## family with sequence similarity 175, member B (ABRAXAS2), Equus caballus [ENSECAP00000020813]

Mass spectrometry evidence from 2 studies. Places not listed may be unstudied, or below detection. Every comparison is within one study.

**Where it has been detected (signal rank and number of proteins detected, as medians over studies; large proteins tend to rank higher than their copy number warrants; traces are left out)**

- right atrium  #2200 of 4800 (1 study)
- left atrium  #2400 of 4500 (1 study)
- right ventricle  #2500 of 4600 (1 study)
- left ventricle  #2500 of 4500 (1 study)
- superficial digital flexor tendon  #3000 of 4600 (1 study)